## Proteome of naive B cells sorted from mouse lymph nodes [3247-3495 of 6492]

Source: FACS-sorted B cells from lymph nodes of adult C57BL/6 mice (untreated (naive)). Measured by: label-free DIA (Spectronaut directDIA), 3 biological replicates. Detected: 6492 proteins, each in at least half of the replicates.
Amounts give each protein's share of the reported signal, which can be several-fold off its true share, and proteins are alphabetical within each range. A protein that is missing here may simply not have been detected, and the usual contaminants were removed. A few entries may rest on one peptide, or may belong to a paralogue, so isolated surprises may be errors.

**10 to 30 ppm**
Abcb10
Abhd11
Abhd14b
Acad10
Agpat1
Agpat2
Aldh6a1
Anapc2
Anapc4
Anapc7
Ap1s1
Ap1s3
Ap2s1
Apoh
Arih2
Atg4b
Atp6v0a2
Atp6v1d
Auh
Bmp2k
Borcs5
Brat1
Brd8
Ccdc25
Cd84
Cdk5rap2
Cdk7
Chd1l
Ciao1
Ciapin1
Clasp1
Clpx
Cluh
Cog5
Commd3
Commd5
Cpsf4
Ctsb
Ctu2
Cul4a
Cyb5a
Cytip
Dad1
Dcxr
Ddx20
Dennd1c
Dennd5b
Dhrs7
Dhrs7b
Dnajb6
Ehmt1
Ehmt2
Eif2b2
Eif4enif1
Eipr1
Emc2
Emc8
Eny2
Exoc3
Exoc6
Fabp5
Faim
Fam162a
Fam98c
Far1
Fbxo4
Fcho1
Fcmr
Fgr
Gabarapl2
Gabpb1
Galt
Gcdh
Gcfc2
Ggps1
Glmn
Golph3
Gopc
Gpatch11
Gphn
Gss
Gys1
H2-T23
Hagh
Hccs
Hdac7
Hps1
Hus1
Hycc1
Hypk
Imp3
Isy1
Kras
Kri1
Lck
Lemd2
Lrrc8c
Lsg1
Ly75
Map3k2
Map3k5
Mapk9
Mdm1
Med24
Memo1
Mettl1
Mettl13
Mff
Mfn2
Mif4gd
Mob2
Morc2a
Mphosph10
Mroh1
Mrpl21
Mrpl23
Mrpl44
Mrps5
Mta1
Mtch1
Mtif2
Mtmr12
Mtnd1
Myd88
Myo1f
N4bp2
Naa35
Nacc1
Naga
Ndrg3
Neil1
Nfkbib
Nfya
Ngly1
Nmd3
Npc2
Nsmce1
Nucb2
Oasl1
Ogg1
Osbpl11
Osbpl7
Oxr1
Oxsm
P01638, Ig kappa chain V-V region L6
Paip1
Pals2
Pan3
Pank2
Pdpk1
Pdxdc1
Pef1
Pfkfb3
Phc2
Phf23
Pias1
Pik3c2b
Pofut1
Poldip2
Ppil3
Ppm1f
Ppp1r9b
Prex1
Prpf18
Prpf39
Prune1
Psme4
Psmg2
Pstpip1
Ptges2
Ptgr1
Qrsl1
Rab22a
Rab30
Rabep1
Rabif
Rbm7
Retreg3
Rheb
Rif1
Rmc1
Rp2
rp9
Rpf1
Rps6ka1
Rptor
Rraga
Rrp7a
Rrp8
Rsbn1l
Rubcn
Rxrb
Selenoo
Serpinb9
Setdb1
Sharpin
Sin3b
Slc1a5
Slc25a22
Slc9a7
Slx9
Smc2
Smg7
Snrnp27
Snx29
Soat1
Sos1
Sp2
Srpk2
Stam
Stx12
Stx4
Stx5
Syap1
Synj1
Szrd1
Taf2
Taf6l
Tars2
Tbck
Tbp
Thap12
Tmppe
Tmx2
Trappc13
Trappc2l
Trim24
Trim56
Tspan13
Ttc1
Ttc5
Txlna
Ubac2
Ube2q1
Ubp1
Ubxn6
Usp10
Utp25
Vav3
Wdr76
Wdr77
Wiz
Wrnip1
Xpc
Xpnpep3
Ythdf2
Zbtb8os
Zc3h7b
Znf830